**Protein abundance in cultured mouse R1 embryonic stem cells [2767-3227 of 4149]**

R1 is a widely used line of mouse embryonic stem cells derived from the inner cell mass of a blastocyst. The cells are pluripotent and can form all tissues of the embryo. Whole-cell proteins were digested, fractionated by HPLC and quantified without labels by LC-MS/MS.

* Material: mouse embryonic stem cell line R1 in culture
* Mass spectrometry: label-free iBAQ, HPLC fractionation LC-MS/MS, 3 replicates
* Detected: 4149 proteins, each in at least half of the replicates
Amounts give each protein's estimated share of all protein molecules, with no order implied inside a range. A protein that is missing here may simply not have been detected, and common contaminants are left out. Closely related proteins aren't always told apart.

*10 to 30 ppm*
symbol,accession,protein
Ano6,Q6P9J9,Anoctamin-6
Ap3b1,Q9Z1T1,AP-3 complex subunit beta-1
Arl2,Q9D0J4,ADP-ribosylation factor-like protein 2
Atp23,Q9CWQ3,Mitochondrial inner membrane protease ATP23 homolog
Aurka,P97477,Aurora kinase A
Bsdc1,Q80Y55,BSD domain-containing protein 1
Ca4,Q64444,Carbonic anhydrase 4
Card19,Q9D1I2,Caspase recruitment domain-containing protein 19
Cdc73,Q8JZM7,Parafibromin
Cers5,Q9D6K9,Ceramide synthase 5
Chmp1a,Q921W0,Charged multivesicular body protein 1a
Col4a2,P08122,Collagen alpha-2(IV) chain
Coq8a,Q60936,"Atypical kinase COQ8A, mitochondrial"
Cpne1,Q8C166,Copine-1
Ddx46,Q569Z5,Probable ATP-dependent RNA helicase DDX46
Desi2,Q9D291,Deubiquitinase DESI2
Dnaaf10,Q8BGF3,Dynein axonemal assembly factor 10
Elmod2,Q8BGF6,ELMO domain-containing protein 2
Epb41l3,Q9WV92,Band 4.1-like protein 3
Epb41l5,Q8BGS1,Band 4.1-like protein 5
Faf1,P54731,FAS-associated factor 1
FAM120A,Q6A0A9,Constitutive coactivator of PPAR-gamma-like protein 1
Gk5,Q8BX05,Glycerol kinase 5
Golph3l,Q8R088,Golgi phosphoprotein 3-like
Hkdc1,Q91W97,Hexokinase HKDC1
Impa1,O55023,Inositol monophosphatase 1
Ints3,Q7TPD0,Integrator complex subunit 3
Ipo4,Q8VI75,Importin-4
Irf2bpl,Q8K3X4,Probable E3 ubiquitin-protein ligase IRF2BPL
Itpr1,P11881,"Inositol 1,4,5-trisphosphate-gated calcium channel ITPR1"
Jpt1,P97825,Jupiter microtubule associated homolog 1
Lrp1,Q91ZX7,Prolow-density lipoprotein receptor-related protein 1
Man2b1,O09159,Lysosomal alpha-mannosidase
Map1b,P14873,Microtubule-associated protein 1B
Melk,Q61846,Maternal embryonic leucine zipper kinase
Memo1,Q91VH6,Protein MEMO1
Mkrn1,Q9QXP6,E3 ubiquitin-protein ligase makorin-1
Naga,Q9QWR8,Alpha-N-acetylgalactosaminidase
Nubp2,Q9R061,Cytosolic Fe-S cluster assembly factor NUBP2
Nudt19,P11930,Acyl-coenzyme A diphosphatase NUDT19
Oas1a,P11928,2'-5'-oligoadenylate synthase 1A
Pex16,Q91XC9,Peroxisomal membrane protein PEX16
Pik3cb,Q8BTI9,"Phosphatidylinositol 4,5-bisphosphate 3-kinase catalytic subunit beta isoform"
Pitpna,P53810,Phosphatidylinositol transfer protein alpha isoform
Polr2d,Q9D7M8,DNA-directed RNA polymerase II subunit RPB4
Ptprf,A2A8L5,Receptor-type tyrosine-protein phosphatase F
Q9D937,Q9D937,Uncharacterized protein C11orf98 homolog
Rab8b,P61028,Ras-related protein Rab-8B
Rai14,Q9EP71,Ankycorbin
Rcor2,Q8C796,REST corepressor 2
Scfd2,Q8BTY8,Sec1 family domain-containing protein 2
Slc25a17,O70579,Peroxisomal membrane protein PMP34
Smad2,Q62432,Mothers against decapentaplegic homolog 2
Supt5h,O55201,Transcription elongation factor SPT5
Tex10,Q3URQ0,Testis-expressed protein 10
Timp1,P12032,Metalloproteinase inhibitor 1
Tmem131,O70472,Transmembrane protein 131
Tmem160,Q9D938,Transmembrane protein 160
Tmem259,Q8CIV2,Membralin
Tspan14,Q8QZY6,Tetraspanin-14
Txnrd2,Q9JLT4,"Thioredoxin reductase 2, mitochondrial"
Ubxn7,Q6P5G6,UBX domain-containing protein 7
Washc3,Q9CR27,WASH complex subunit 3
Wdr48,Q8BH57,WD repeat-containing protein 48
Xrcc6,P23475,X-ray repair cross-complementing protein 6
Zdhhc20,Q5Y5T1,Palmitoyltransferase ZDHHC20
Znf512,Q69Z99,Zinc finger protein 512

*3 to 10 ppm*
gene,protein id,description
Aacs,Q9D2R0,Acetoacetyl-CoA synthetase
Acot7,Q91V12,Cytosolic acyl coenzyme A thioester hydrolase
Actr1a,P61164,Alpha-centractin
Adam17,Q9Z0F8,Disintegrin and metalloproteinase domain-containing protein 17
Add1,Q9QYC0,Alpha-adducin
Add3,Q9QYB5,Gamma-adducin
Agpat2,Q8K3K7,1-acyl-sn-glycerol-3-phosphate acyltransferase beta
Aim2,Q91VJ1,Interferon-inducible protein AIM2
Aip,O08915,AH receptor-interacting protein
Ajuba,Q91XC0,LIM domain-containing protein ajuba
Akap8,Q9DBR0,A-kinase anchor protein 8
Alg11,Q3TZM9,"GDP-Man:Man(3)GlcNAc(2)-PP-Dol alpha-1,2-mannosyltransferase"
Ankrd17,Q99NH0,Ankyrin repeat domain-containing protein 17
Ap3s1,Q9DCR2,AP-3 complex subunit sigma-1
Arhgap17,Q3UIA2,Rho GTPase-activating protein 17
Arhgef2,Q60875,Rho guanine nucleotide exchange factor 2
Arl6,O88848,ADP-ribosylation factor-like protein 6
Arrb2,Q91YI4,Beta-arrestin-2
Arsa,P50428,Arylsulfatase A
Atp1a3,Q6PIC6,Sodium/potassium-transporting ATPase subunit alpha-3
Atp1b2,P14231,Sodium/potassium-transporting ATPase subunit beta-2
Atp6v0a2,P15920,V-type proton ATPase 116 kDa subunit a 2
Aurkb,O70126,Aurora kinase B
B4galt1,P15535,"Beta-1,4-galactosyltransferase 1"
Baiap2,Q8BKX1,BAR/IMD domain-containing adapter protein 2
Baz2a,Q91YE5,Bromodomain adjacent to zinc finger domain protein 2A
Bccip,Q9CWI3,BRCA2 and CDKN1A-interacting protein
Birc5,O70201,Baculoviral IAP repeat-containing protein 5
Brd2,Q7JJ13,Bromodomain-containing protein 2
Ca2,P00920,Carbonic anhydrase 2
Camk2g,Q923T9,Calcium/calmodulin-dependent protein kinase type II subunit gamma
Ccdc12,Q8R344,Coiled-coil domain-containing protein 12
Ccdc93,Q7TQK5,Coiled-coil domain-containing protein 93
Ccz1,Q8C1Y8,Vacuolar fusion protein CCZ1 homolog
Cd151,O35566,CD151 antigen
Cd2bp2,Q9CWK3,CD2 antigen cytoplasmic tail-binding protein 2
Cdc34,Q8CFI2,Ubiquitin-conjugating enzyme E2 R1
Cdk9,Q99J95,Cyclin-dependent kinase 9
Cemip2,Q5FWI3,Cell surface hyaluronidase
Cers6,Q8C172,Ceramide synthase 6
Cetn2,Q9R1K9,Centrin-2
Chid1,Q922Q9,Chitinase domain-containing protein 1
Chmp2a,Q9DB34,Charged multivesicular body protein 2a
Chmp2b,Q8BJF9,Charged multivesicular body protein 2b
Chmp4c,Q9D7F7,Charged multivesicular body protein 4c
Cit,P49025,Citron Rho-interacting kinase
Ckap2,Q3V1H1,Cytoskeleton-associated protein 2
Clcn3,P51791,H(+)/Cl(-) exchange transporter 3
Cln8,Q9QUK3,Protein CLN8
Clptm1l,Q8BXA5,Lipid scramblase CLPTM1L
Cluh,Q5SW19,Clustered mitochondria protein homolog
Cmas,Q99KK2,N-acylneuraminate cytidylyltransferase
Cmss1,Q9CZT6,Protein CMSS1
Cndp2,Q9D1A2,Cytosolic non-specific dipeptidase
Cnep1r1,Q3UJ81,Nuclear envelope phosphatase-regulatory subunit 1
Cnnm3,Q32NY4,Metal transporter CNNM3
Coil,Q5SU73,Coilin
Commd2,Q8BXC6,COMM domain-containing protein 2
Commd5,Q8R395,COMM domain-containing protein 5
Coq4,Q8BGB8,"Ubiquinone biosynthesis protein COQ4 homolog, mitochondrial"
Coq8b,Q566J8,"Atypical kinase COQ8B, mitochondrial"
Cox4i2,Q91W29,"Cytochrome c oxidase subunit 4 isoform 2, mitochondrial"
Cpne2,P59108,Copine-2
Cpsf7,Q8BTV2,Cleavage and polyadenylation specificity factor subunit 7
Crabp1,P62965,Cellular retinoic acid-binding protein 1
Crat,P47934,Carnitine O-acetyltransferase
Creld1,Q91XD7,Protein disulfide isomerase Creld1
Csnk1d,Q9DC28,Casein kinase I isoform delta
Cul1,Q9WTX6,Cullin-1
Cwc27,Q3TKY6,Spliceosome-associated protein CWC27 homolog
Dcp2,Q9CYC6,m7GpppN-mRNA hydrolase
Dcps,Q9DAR7,m7GpppX diphosphatase
Dctn1,O08788,Dynactin subunit 1
Dctn3,Q9Z0Y1,Dynactin subunit 3
Dgat1,Q9Z2A7,Diacylglycerol O-acyltransferase 1
Dgke,Q9R1C6,Diacylglycerol kinase epsilon
Dhrs7,Q9CXR1,Dehydrogenase/reductase SDR family member 7
Dhx29,Q6PGC1,ATP-dependent RNA helicase DHX29
Diaph1,O08808,Protein diaphanous homolog 1
Dlgap5,Q8K4R9,Disks large-associated protein 5
Dnmt3l,Q9CWR8,DNA (cytosine-5)-methyltransferase 3-like
Dpf2,Q61103,Zinc finger protein ubi-d4
Dpp3,Q99KK7,Dipeptidyl peptidase 3
Dpp7,Q9ET22,Dipeptidyl peptidase 2
Dpysl2,O08553,Dihydropyrimidinase-related protein 2
Dr1,Q91WV0,Protein Dr1
Edem3,Q2HXL6,ER degradation-enhancing alpha-mannosidase-like protein 3
Eea1,Q8BL66,Early endosome antigen 1
Eef1a2,P62631,Elongation factor 1-alpha 2
Eif2b1,Q99LC8,Translation initiation factor eIF2B subunit alpha
Eif2b5,Q8CHW4,Translation initiation factor eIF2B subunit epsilon
Eif4enif1,Q9EST3,Eukaryotic translation initiation factor 4E transporter
Elp2,Q91WG4,Elongator complex protein 2
Eml4,Q3UMY5,Echinoderm microtubule-associated protein-like 4
Epb41,P48193,Protein 4.1
Epdr1,Q99M71,Mammalian ependymin-related protein 1
Ephb3,P54754,Ephrin type-B receptor 3
Eri1,Q7TMF2,3'-5' exoribonuclease 1
Eri3,Q8C460,ERI1 exoribonuclease 3
Exosc10,P56960,Exosome complex component 10
Extl2,Q9ES89,Exostosin-like 2
Fam114a1,Q9D281,Protein Noxp20
Fam169a,Q5XG69,Soluble lamin-associated protein of 75 kDa
Fam241b,Q9D882,Protein FAM241B
Fam98b,Q80VD1,Protein FAM98B
Fbxl20,Q9CZV8,F-box/LRR-repeat protein 20
Fbxw11,Q5SRY7,F-box/WD repeat-containing protein 11
Fcf1,Q9CTH6,rRNA-processing protein FCF1 homolog
Fkbp5,Q64378,Peptidyl-prolyl cis-trans isomerase FKBP5
Flii,Q9JJ28,Protein flightless-1 homolog
Flnc,Q8VHX6,Filamin-C
Fndc3b,Q6NWW9,Fibronectin type III domain-containing protein 3B
Fras1,Q80T14,Extracellular matrix organizing protein FRAS1
Fzd7,Q61090,Frizzled-7
G6pc3,Q6NSQ9,Glucose-6-phosphatase 3
Gabpa,Q00422,GA-binding protein alpha chain
Galk1,Q9R0N0,Galactokinase
Galnt10,Q6P9S7,Polypeptide N-acetylgalactosaminyltransferase 10
Gclm,O09172,Glutamate--cysteine ligase regulatory subunit
Gde1,Q9JL56,Glycerophosphodiester phosphodiesterase 1
Gemin5,Q8BX17,Gem-associated protein 5
Get4,Q9D1H7,Golgi to ER traffic protein 4 homolog
Gga3,Q8BMI3,ADP-ribosylation factor-binding protein GGA3
Git1,Q68FF6,ARF GTPase-activating protein GIT1
Glb1,P23780,Beta-galactosidase
Gmppb,Q8BTZ7,Mannose-1-phosphate guanylyltransferase catalytic subunit beta
Gnaq,P21279,Guanine nucleotide-binding protein G(q) subunit alpha
Gnl2,Q99LH1,Nucleolar GTP-binding protein 2
Golga5,Q9QYE6,Golgin subfamily A member 5
Gorab,Q8BRM2,RAB6-interacting golgin
Got1,P05201,"Aspartate aminotransferase, cytoplasmic"
Gpc3,Q8CFZ4,Glypican-3
Gpr107,Q8BUV8,Protein GPR107
Grb7,Q03160,Growth factor receptor-bound protein 7
Gsto1,O09131,Glutathione S-transferase omega-1
Gstz1,Q9WVL0,Maleylacetoacetate isomerase
Gtf2f1,Q3THK3,General transcription factor IIF subunit 1
Gxylt1,Q3UHH8,Glucoside xylosyltransferase 1
Hagh,Q99KB8,"Hydroxyacylglutathione hydrolase, mitochondrial"
Hdac2,P70288,Histone deacetylase 2
Hist1h2ap,C0HKE9,Histone H2A type 1-P
Hmces,Q8R1M0,Abasic site processing protein HMCES
Hmgcs1,Q8JZK9,"Hydroxymethylglutaryl-CoA synthase, cytoplasmic"
Hnrnpul1,Q8VDM6,Heterogeneous nuclear ribonucleoprotein U-like protein 1
Huwe1,Q7TMY8,E3 ubiquitin-protein ligase HUWE1
Ilvbl,Q8BU33,2-hydroxyacyl-CoA lyase 2
Incenp,Q9WU62,Inner centromere protein
Iqce,Q6PCQ0,IQ domain-containing protein E
Itgb6,Q9Z0T9,Integrin beta-6
Itm2a,Q61500,Integral membrane protein 2A
Jarid2,Q62315,Protein Jumonji
Kank2,Q8BX02,KN motif and ankyrin repeat domain-containing protein 2
Katna1,Q9WV86,Katanin p60 ATPase-containing subunit A1
Kif4,P33174,Chromosome-associated kinesin KIF4
Kifc1,Q9QWT9,Kinesin-like protein KIFC1
Klf5,Q9Z0Z7,Krueppel-like factor 5
Klhdc4,Q921I2,Kelch domain-containing protein 4
Knop1,Q9Z2Q2,Lysine-rich nucleolar protein 1
Kpna1,Q60960,Importin subunit alpha-5
Lamb2,Q61292,Laminin subunit beta-2
Lancl1,O89112,Glutathione S-transferase LANCL1
Lancl2,Q9JJK2,LanC-like protein 2
Larp4b,Q6A0A2,La-related protein 4B
LRWD1,Q8BUI3,Leucine-rich repeat and WD repeat-containing protein 1
Lsm14b,Q8CGC4,Protein LSM14 homolog B
Mad2l1,Q9Z1B5,Mitotic spindle assembly checkpoint protein MAD2A
Man1b1,A2AJ15,"Endoplasmic reticulum mannosyl-oligosaccharide 1,2-alpha-mannosidase"
Manba,Q8K2I4,Beta-mannosidase
Mbnl1,Q9JKP5,Muscleblind-like protein 1
Mettl16,Q9CQG2,RNA N(6)-adenosine-methyltransferase METTL16
Mettl17,Q3U2U7,"Ribosome assembly protein METTL17, mitochondrial"
Mettl8,A2AUU0,"tRNA N(3)-cytidine methyltransferase METTL8, mitochondrial"
Mlf2,Q99KX1,Myeloid leukemia factor 2
Mmaa,Q8C7H1,"Methylmalonic aciduria type A homolog, mitochondrial"
Mmp14,P53690,Matrix metalloproteinase-14
Mms19,Q9D071,MMS19 nucleotide excision repair protein homolog
Mob1b,Q8BPB0,MOB kinase activator 1B
Mocs1,Q5RKZ7,Molybdenum cofactor biosynthesis protein 1
Morf4l2,Q9R0Q4,Mortality factor 4-like protein 2
Mospd2,Q9CWP6,Motile sperm domain-containing protein 2
Msra,Q9D6Y7,Mitochondrial peptide methionine sulfoxide reductase
Msto1,Q2YDW2,Protein misato homolog 1
Mta2,Q9R190,Metastasis-associated protein MTA2
Mta3,Q924K8,Metastasis-associated protein MTA3
Mterf2,Q8BKY8,"Transcription termination factor 2, mitochondrial"
Mtf2,Q02395,Metal-response element-binding transcription factor 2
Mtfmt,Q9D799,"Methionyl-tRNA formyltransferase, mitochondrial"
Mtmr9,Q9Z2D0,Myotubularin-related protein 9
Myo6,Q64331,Unconventional myosin-VI
N4bp3,Q8C7U1,NEDD4-binding protein 3
Naa38,Q9D2U5,"N-alpha-acetyltransferase 38, NatC auxiliary subunit"
Nacc1,Q7TSZ8,Nucleus accumbens-associated protein 1
Ncam1,P13595,Neural cell adhesion molecule 1
Ncbp1,Q3UYV9,Nuclear cap-binding protein subunit 1
Ncoa5,Q91W39,Nuclear receptor coactivator 5
Ndufaf8,A2AMZ4,NADH dehydrogenase [ubiquinone] 1 alpha subcomplex assembly factor 8
Nemf,Q8CCP0,Ribosome quality control complex subunit NEMF
Nenf,Q9CQ45,Neudesin
Nes,Q6P5H2,Nestin
Nfyc,P70353,Nuclear transcription factor Y subunit gamma
Ngfr,Q9Z0W1,Tumor necrosis factor receptor superfamily member 16
Nle1,Q8VEJ4,Notchless protein homolog 1
Noc2l,Q9WV70,Nucleolar complex protein 2 homolog
Nol9,Q3TZX8,Polynucleotide 5'-hydroxyl-kinase NOL9
Nop53,Q8BK35,Ribosome biogenesis protein NOP53
Nop9,Q8BMC4,Nucleolar protein 9
Ociad2,Q9D8W7,OCIA domain-containing protein 2
Osbp,Q3B7Z2,Oxysterol-binding protein 1
Otud4,B2RRE7,OTU domain-containing protein 4
Oxsr1,Q6P9R2,Serine/threonine-protein kinase OSR1
Pacs1,Q8K212,Phosphofurin acidic cluster sorting protein 1
Paf1,Q8K2T8,RNA polymerase II-associated factor 1 homolog
Pak4,Q8BTW9,Serine/threonine-protein kinase PAK 4
Patl1,Q3TC46,Protein PAT1 homolog 1
Pcm1,Q9R0L6,Pericentriolar material 1 protein
Pdcl3,Q8BVF2,Phosducin-like protein 3
Pecam1,Q08481,Platelet endothelial cell adhesion molecule
Pelo,Q80X73,Protein pelota homolog
Pex1,Q5BL07,Peroxisomal ATPase PEX1
Pfas,Q5SUR0,Phosphoribosylformylglycinamidine synthase
Pgls,Q9CQ60,6-phosphogluconolactonase
Phf6,Q9D4J7,PHD finger protein 6
Phlda3,Q9WV95,Pleckstrin homology-like domain family A member 3
Pih1d1,Q9CQJ2,PIH1 domain-containing protein 1
Pkn2,Q8BWW9,Serine/threonine-protein kinase N2
Plgrkt,Q9D3P8,Plasminogen receptor (KT)
Plin3,Q9DBG5,Perilipin-3
Plxnb2,B2RXS4,Plexin-B2
Pm20d1,Q8C165,N-fatty-acyl-amino acid synthase/hydrolase PM20D1
Pnpla8,Q8K1N1,Calcium-independent phospholipase A2-gamma
Pofut2,Q8VHI3,GDP-fucose protein O-fucosyltransferase 2
Polg,P54099,DNA polymerase subunit gamma-1
Polr2a,P08775,DNA-directed RNA polymerase II subunit RPB1
Polr2c,P97760,DNA-directed RNA polymerase II subunit RPB3
Polr2g,P62488,DNA-directed RNA polymerase II subunit RPB7
Ppp1r18,Q8BQ30,Phostensin
Ppp3r1,Q63810,Calcineurin subunit B type 1
Ppp4c,P97470,Serine/threonine-protein phosphatase 4 catalytic subunit
Prkra,Q9WTX2,Interferon-inducible double-stranded RNA-dependent protein kinase activator A
Prpf3,Q922U1,U4/U6 small nuclear ribonucleoprotein Prp3
Prr11,Q8BHE0,Proline-rich protein 11
Prrc2a,Q7TSC1,Protein PRRC2A
Psmd9,Q9CR00,26S proteasome non-ATPase regulatory subunit 9
Psph,Q99LS3,Phosphoserine phosphatase
Ptdss2,Q9Z1X2,Phosphatidylserine synthase 2
Ptpa,P58389,Serine/threonine-protein phosphatase 2A activator
Ptpn23,Q6PB44,Tyrosine-protein phosphatase non-receptor type 23
Ptpn6,P29351,Tyrosine-protein phosphatase non-receptor type 6
Ptpn9,O35239,Tyrosine-protein phosphatase non-receptor type 9
Pwp2,Q8BU03,Periodic tryptophan protein 2 homolog
Pxdn,Q3UQ28,Peroxidasin homolog
Q8C3W1,Q8C3W1,Uncharacterized protein C1orf198 homolog
Q9CWB7,Q9CWB7,Glutaredoxin-like protein C5orf63 homolog
Qpctl,Q8BH73,Glutaminyl-peptide cyclotransferase-like protein
Qrich1,Q3UA37,Transcriptional regulator QRICH1
Rab11fip1,Q9D620,Rab11 family-interacting protein 1
Rab12,P35283,Ras-related protein Rab-12
Rab22a,P35285,Ras-related protein Rab-22A
Rab2b,P59279,Ras-related protein Rab-2B
Rab3b,Q9CZT8,Ras-related protein Rab-3B
Rab3gap2,Q8BMG7,Rab3 GTPase-activating protein non-catalytic subunit
Rab4b,Q91ZR1,Ras-related protein Rab-4B
Raet1a,O08602,Retinoic acid early-inducible protein 1-alpha
Rbm12,Q8R4X3,RNA-binding protein 12
Rbm15,Q0VBL3,RNA-binding protein 15
Rbm26,Q6NZN0,RNA-binding protein 26
Rbm34,Q8C5L7,RNA-binding protein 34
Rbm42,Q91V81,RNA-binding protein 42
Rbm47,Q91WT8,RNA-binding protein 47
Rbms2,Q8VC70,"RNA-binding motif, single-stranded-interacting protein 2"
Reep4,Q8K072,Receptor expression-enhancing protein 4
Rfc1,P35601,Replication factor C subunit 1
Rhoc,Q62159,Rho-related GTP-binding protein RhoC
Rhog,P84096,Rho-related GTP-binding protein RhoG
Riox2,Q8CD15,Ribosomal oxygenase 2
Ripk3,Q9QZL0,Receptor-interacting serine/threonine-protein kinase 3
Rnaset2b,C0HKG6,Ribonuclease T2-B
Rock2,P70336,Rho-associated protein kinase 2
Rpap3,Q9D706,RNA polymerase II-associated protein 3
Rpp25l,Q99JH1,Ribonuclease P protein subunit p25-like protein
Rraga,Q80X95,Ras-related GTP-binding protein A
Rrp1,P56183,Ribosomal RNA processing protein 1 homolog A
Rrp1b,Q91YK2,Ribosomal RNA processing protein 1 homolog B
Samd4a,Q8CBY1,Protein Smaug homolog 1
Sanbr,Q68FF0,SANT and BTB domain regulator of class switch recombination
Scd1,P13516,Acyl-CoA desaturase 1
Sdc4,O35988,Syndecan-4
Sdcbp,O08992,Syntenin-1
Sec11c,Q9D8V7,Signal peptidase complex catalytic subunit SEC11C
Sec24a,Q3U2P1,Protein transport protein Sec24A
Serpinb6,Q60854,Serpin B6
Sfxn2,Q925N2,Sideroflexin-2
Sh3pxd2b,A2AAY5,SH3 and PX domain-containing protein 2B
Shoc2,O88520,Leucine-rich repeat protein SHOC-2
Ska2,Q9CR46,SKA complex subunit 2
Ska3,Q8C263,SKA complex subunit 3
Skt,A2AQ25,Sickle tail protein
Slc12a4,Q9JIS8,Solute carrier family 12 member 4
Slc15a4,Q91W98,Solute carrier family 15 member 4
Slc20a2,Q80UP8,Sodium-dependent phosphate transporter 2
Slc23a2,Q9EPR4,Solute carrier family 23 member 2
Slc25a19,Q9DAM5,Mitochondrial thiamine pyrophosphate carrier
Slc25a25,A2ASZ8,Mitochondrial adenyl nucleotide antiporter SLC25A25
Slc25a46,Q9CQS4,Mitochondrial outer membrane protein SLC25A46
Slc26a2,Q62273,Sulfate transporter
Slc27a1,Q60714,Long-chain fatty acid transport protein 1
Slc27a2,O35488,Long-chain fatty acid transport protein 2
Slc30a5,Q8R4H9,Proton-coupled zinc antiporter SLC30A5
Slc30a6,Q8BJM5,Zinc transporter 6
Slc30a9,Q5IRJ6,"Proton-coupled zinc antiporter SLC30A9, mitochondrial"
Slc35b2,Q91ZN5,Adenosine 3'-phospho 5'-phosphosulfate transporter 1
Slc39a6,Q8C145,Zinc transporter ZIP6
Slc44a2,Q8BY89,Choline transporter-like protein 2
Slk,O54988,STE20-like serine/threonine-protein kinase
Smarcad1,Q04692,SWI/SNF-related matrix-associated actin-dependent regulator of chromatin subfamily A containing DEAD/H box 1
Smg1,Q8BKX6,Serine/threonine-protein kinase SMG1
Son,Q9QX47,Protein SON
Sorbs1,Q62417,Sorbin and SH3 domain-containing protein 1
Spc25,Q3UA16,Kinetochore protein Spc25
Sppl2a,Q9JJF9,Signal peptide peptidase-like 2A
Spry2,Q9QXV8,Protein sprouty homolog 2
Srrm1,Q52KI8,Serine/arginine repetitive matrix protein 1
Stam,P70297,Signal transducing adapter molecule 1
Stim2,P83093,Stromal interaction molecule 2
Stk4,Q9JI11,Serine/threonine-protein kinase 4
Stom,P54116,Stomatin
Stxbp2,Q64324,Syntaxin-binding protein 2
Stxbp3,Q60770,Syntaxin-binding protein 3
Sun2,Q8BJS4,SUN domain-containing protein 2
Surf6,P70279,Surfeit locus protein 6
Syvn1,Q9DBY1,E3 ubiquitin-protein ligase synoviolin
Tacc3,Q9JJ11,Transforming acidic coiled-coil-containing protein 3
Taldo1,Q93092,Transaldolase
Tarbp2,P97473,RISC-loading complex subunit TARBP2
Tbc1d15,Q9CXF4,TBC1 domain family member 15
Tdrp,Q8C5P7,Testis development-related protein
Terf1,P70371,Telomeric repeat-binding factor 1
Tex14,Q7M6U3,Inactive serine/threonine-protein kinase TEX14
Tex30,Q3TUU5,Testis-expressed protein 30
Tfb2m,Q3TL26,"Dimethyladenosine transferase 2, mitochondrial"
Tfdp1,Q08639,Transcription factor Dp-1
Thoc6,Q5U4D9,THO complex subunit 6 homolog
Timp2,P25785,Metalloproteinase inhibitor 2
Tk2,Q9R088,"Thymidine kinase 2, mitochondrial"
Tma16,Q9CR02,Translation machinery-associated protein 16
Tmem222,Q8BVA2,Transmembrane protein 222
Tmem50b,Q9D1X9,Transmembrane protein 50B
Tor1aip1,Q921T2,Torsin-1A-interacting protein 1
Tpp2,Q64514,Tripeptidyl-peptidase 2
Triap1,Q9D8Z2,TP53-regulated inhibitor of apoptosis 1
Trip13,Q3UA06,Pachytene checkpoint protein 2 homolog
Trip6,Q9Z1Y4,Thyroid receptor-interacting protein 6
Trir,Q9D735,Telomerase RNA component interacting RNase
Trub2,Q91WG3,"Pseudouridylate synthase TRUB2, mitochondrial"
Tsnax,Q9QZE7,Translin-associated protein X
Twsg1,Q9EP52,Twisted gastrulation protein homolog 1
Txlng,Q8BHN1,Gamma-taxilin
Txndc9,Q9CQ79,Thioredoxin domain-containing protein 9
Ube2r2,Q6ZWZ2,Ubiquitin-conjugating enzyme E2 R2
Ube2v2,Q9D2M8,Ubiquitin-conjugating enzyme E2 variant 2
Ube3c,Q80U95,Ubiquitin-protein ligase E3C
Ube4a,E9Q735,Ubiquitin conjugation factor E4 A
Ubqln4,Q99NB8,Ubiquilin-4
Ufsp2,Q99K23,Ufm1-specific protease 2
Uhrf1,Q8VDF2,E3 ubiquitin-protein ligase UHRF1
Usp30,Q3UN04,Ubiquitin carboxyl-terminal hydrolase 30
Usp48,Q3V0C5,Ubiquitin carboxyl-terminal hydrolase 48
Utp4,Q8R2N2,U3 small nucleolar RNA-associated protein 4 homolog
Utp6,Q8VCY6,U3 small nucleolar RNA-associated protein 6 homolog
Vmp1,Q99KU0,Vacuole membrane protein 1
Vps26c,O35075,Vacuolar protein sorting-associated protein 26C
Vps28,Q9D1C8,Vacuolar protein sorting-associated protein 28 homolog
Vps33a,Q9D2N9,Vacuolar protein sorting-associated protein 33A
Vps36,Q91XD6,Vacuolar protein-sorting-associated protein 36
Vps41,Q5KU39,Vacuolar protein sorting-associated protein 41 homolog
Vta1,Q9CR26,Vacuolar protein sorting-associated protein VTA1 homolog
Wapl,Q65Z40,Wings apart-like protein homolog
Wars1,P32921,"Tryptophan--tRNA ligase, cytoplasmic"
Washc5,Q8C2E7,WASH complex subunit 5
Wdhd1,P59328,WD repeat and HMG-box DNA-binding protein 1
Wdr3,Q8BHB4,WD repeat-containing protein 3
Wdr74,Q8VCG3,WD repeat-containing protein 74
Wdr75,Q3U821,WD repeat-containing protein 75
Wdtc1,Q80ZK9,WD and tetratricopeptide repeats protein 1
Wipi2,Q80W47,WD repeat domain phosphoinositide-interacting protein 2
Xlr3b,Q6P205,X-linked lymphocyte-regulated protein 3B
Xrcc5,P27641,X-ray repair cross-complementing protein 5
Xrn2,Q9DBR1,5'-3' exoribonuclease 2
Yif1a,Q91XB7,Protein YIF1A
Yrdc,Q3U5F4,Threonylcarbamoyl-AMP synthase
Zc3h18,Q0P678,Zinc finger CCCH domain-containing protein 18
Zdhhc13,Q9CWU2,Palmitoyltransferase ZDHHC13
Zfr,O88532,Zinc finger RNA-binding protein
Znf598,Q80YR4,E3 ubiquitin-protein ligase ZNF598